**Glycine-rich protein (At3g29075) in Arabidopsis thaliana [AT3G29075]**

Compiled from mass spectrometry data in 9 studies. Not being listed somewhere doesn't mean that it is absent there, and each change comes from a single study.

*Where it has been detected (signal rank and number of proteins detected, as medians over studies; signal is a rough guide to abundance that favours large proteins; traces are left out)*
cell suspension culture; rank 2100 of 4800 (1 study)
seedling; rank 2400 of 5400 (5 studies, 1400 to 2800)
whole plant; rank 2900 of 7300 (2 studies)

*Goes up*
pNHP1 line vs wild type [leaves of 28-day-old Arabidopsis thaliana plants]: 2.1-fold (n=3)
pNHP2 line vs wild type [leaves of 28-day-old Arabidopsis thaliana plants]: 2.7-fold (n=3)
150 mM NaCl for 2 days vs untreated, in Col-0 [seedlings of Arabidopsis thaliana Col-0]: 2.2-fold (n=3)